Title: Rattus norvegicus Macf1 – Microtubule-actin cross-linking factor 1

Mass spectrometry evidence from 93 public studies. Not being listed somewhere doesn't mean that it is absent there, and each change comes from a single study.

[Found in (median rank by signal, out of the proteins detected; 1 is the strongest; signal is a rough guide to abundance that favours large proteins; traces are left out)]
* lateral septum  rank 18 of 3800 (1 study)
* neurointermediate lobe of pituitary  rank 28 of 7400 (2 studies, 16 to 40)
* medial prefrontal cortex  rank 87 of 4500 (1 study)
* INS-1 832/13 cells  rank 130 of 3200 (1 study)
* oligodendrocyte precursor cells  rank 140 of 3400 (1 study)
* primitive heart tube  rank 230 of 7100 (1 study)
* blood  rank 120 of 1400 (1 study)
* frontal cortex  rank 310 of 5800 (2 studies, 39 to 580)
* medial amygdala  rank 280 of 4500 (1 study)
* ependymal cells  rank 150 of 1100 (1 study)
* R28 cells  rank 310 of 4200 (1 study)
* lung  rank 370 of 5100 (3 studies, 230 to 490)
* urine  rank 230 of 1900 (1 study)
* cardiac fibroblasts  rank 290 of 2800 (1 study)
* hippocampus  rank 390 of 4400 (9 studies, middle half 120 to 630)
* muscle  rank 230 of 1400 (1 study)
* cortical neurons  rank 380 of 3300 (2 studies, 110 to 660)
* INS-1 cells  rank 510 of 5000 (1 study)
* NR8383 macrophages  rank 280 of 1300 (1 study)
* cerebellum molecular layer  rank 550 of 5100 (1 study)
* INS-1E cells  rank 640 of 6300 (2 studies, 75 to 1200)
* cardiomyocytes  rank 480 of 3500 (4 studies, 61 to 820)
* cerebellar white matter  rank 570 of 4900 (1 study)
* neocortex  rank 470 of 3300 (1 study)
* heart primordium  rank 700 of 7200 (1 study)
* spinal cord  rank 710 of 6200 (3 studies, 600 to 990)
* left atrium  rank 750 of 5600 (1 study)
* right atrium  rank 770 of 5700 (1 study)
* heart ventricle  rank 480 of 2100 (1 study)
* heart left ventricle  rank 620 of 3300 (5 studies, 350 to 2200)
* cardiomyocyte-neuron co-culture  rank 570 of 2500 (1 study)
* NR8383 cells  rank 720 of 3700 (2 studies, 310 to 1100)
* left ventricle  rank 880 of 5400 (1 study)
* trigeminal ganglion  rank 830 of 4800 (1 study)
* astrocytes  rank 750 of 3700 (1 study)
* RCS cells  rank 720 of 3400 (1 study)
* nucleus accumbens  rank 980 of 5900 (2 studies, 120 to 1800)
* biotube graft  rank 520 of 1600 (1 study)
* right ventricle  rank 750 of 3200 (2 studies, 620 to 880)
* cultured neuronal cells  rank 1400 of 6300 (1 study)
* heart  rank 1200 of 4200 (9 studies, middle half 970 to 2000)
* spleen  rank 1000 of 2600 (1 study)
* kidney  rank 1500 of 5100 (5 studies, 1200 to 1800)
* C6 cells  rank 780 of 1300 (1 study)
* thymus  rank 1300 of 3800 (1 study)
* prostate  rank 1300 of 3900 (1 study)
* brain  rank 1200 of 2800 (7 studies, 500 to 4200)
* spinal dorsal horn  rank 960 of 1700 (1 study)
* glomerulus  rank 1900 of 6200 (1 study)
* atrial cardiomyocytes  rank 1700 of 4400 (1 study)
* testis  rank 1400 of 2900 (3 studies, 1200 to 1500)
* submandibular gland  rank 1800 of 4700 (1 study)
* liver  rank 1700 of 3500 (9 studies, middle half 1200 to 2300)
* bone marrow mesenchymal stromal cells  rank 2500 of 7300 (1 study)
* cochlea  rank 1400 of 2000 (1 study)
* skeletal muscle  rank 1600 of 2600 (2 studies, 960 to 2200)
* PC12 cells  rank 1700 of 2900 (2 studies, 1100 to 2300)
* kidney tubules  rank 2600 of 5900 (1 study)
* cerebral cortex  rank 2300 of 3900 (1 study)

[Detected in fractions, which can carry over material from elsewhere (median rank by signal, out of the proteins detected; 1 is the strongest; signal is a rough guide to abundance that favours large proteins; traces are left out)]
* frontal cortex, synaptosomes  rank 41 of 6700 (1 study)
* L6 myoblasts, membranes  rank 50 of 6200 (1 study)
* cultured neurons, membranes  rank 60 of 2300 (1 study)
* hippocampus, synaptoneurosomes  rank 180 of 3800 (1 study)
* prefrontal cortex, synaptosomes  rank 240 of 1800 (1 study)
* right ventricle, mitochondria  rank 300 of 2500 (1 study)
* INS-1E cells, nucleus  rank 650 of 9300 (1 study)
* INS-1E cells, cytoplasm  rank 860 of 6800 (1 study)
* striatum, membranes  rank 540 of 2400 (1 study)
* INS-1E cells, membranes  rank 1300 of 9300 (1 study)

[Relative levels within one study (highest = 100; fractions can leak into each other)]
* lung 100, brain 40, skeletal muscle 24, spleen 22, down to liver 10
* lung 100, kidney 29, testis 27, skeletal muscle 14
* fractions of INS-1E cells: nucleus 100, cytoplasm 60, whole 29, membranes 27

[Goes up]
* membrane-enriched fraction of rat L6 myoblast cell line differentiated into myotubes; 1 day of differentiation vs undifferentiated myoblasts: 1.3× (n=3)
* membrane-enriched fraction of rat L6 myoblast cell line differentiated into myotubes; 3 days of differentiation vs undifferentiated myoblasts: 1.6× (n=3)
* membrane-enriched fraction of rat L6 myoblast cell line differentiated into myotubes; 7-day myotubes vs undifferentiated myoblasts: 1.5× (n=3)

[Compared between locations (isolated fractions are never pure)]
* Rattus norvegicus INS-1E cells; nucleus vs total lysate: 3.2× higher (n=3)
* Rattus norvegicus; kidney vs lung: 4.5× lower (n=8, technical repeats)
* Rattus norvegicus; tubules vs glomeruli, after ex vivo perifusion: 1.9× lower (n=3)
* Rattus norvegicus; liver vs brain: 4.3× lower (n=8, technical repeats)
* Rattus norvegicus; lung vs kidney: 3.3× higher (n=4)
* Rattus norvegicus; skeletal muscle vs liver, both fresh frozen: 24× higher (n=4)
* Rattus norvegicus; leg muscle vs kidney: 1.9× lower (n=4)
* Rattus norvegicus; testis vs liver, both fresh frozen: 2× higher (n=4)

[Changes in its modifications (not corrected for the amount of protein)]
* S1578 phosphorylation (D3ZHV2): differentiated rat L6 myotubes; DNP vs untreated: 9.3× higher (n=4)
* S1578 phosphorylation (D3ZHV2): differentiated rat L6 myotubes; aripiprazole vs untreated: quantified only in aripiprazole (n=4)
* S1578 phosphorylation (D3ZHV2): differentiated rat L6 myotubes; hyperosmotic stress vs untreated: 2.3× higher (n=3)
* S5009 phosphorylation (D3ZHV2): differentiated rat L6 myotubes; TPA vs untreated: 2.4× higher (n=3)
* S5009 phosphorylation (D3ZHV2): differentiated rat L6 myotubes; hyperosmotic stress vs untreated: 4× higher (n=3)
* S5334 phosphorylation (D3ZHV2): differentiated rat L6 myotubes; DNP vs untreated: 2.5× lower (n=4)
* S5334 phosphorylation (D3ZHV2): differentiated rat L6 myotubes; aripiprazole vs untreated: 2.9× lower (n=4)
* S5352 and/or S5356 phosphorylation (D3ZHV2): differentiated rat L6 myotubes; hyperosmotic stress vs untreated: 11× lower (n=3)
* S57 phosphorylation (D3ZHV2): differentiated rat L6 myotubes; hyperosmotic stress vs untreated: 3.3× higher (n=3)
* S60 phosphorylation (D3ZHV2): differentiated rat L6 myotubes; aripiprazole vs untreated: 1.5× higher (n=4)
* S60 phosphorylation (D3ZHV2): differentiated rat L6 myotubes; hyperosmotic stress vs untreated: 4.9× higher (n=3)
* T5014 phosphorylation (D3ZHV2): differentiated rat L6 myotubes; hyperosmotic stress vs untreated: 2.6× higher (n=3)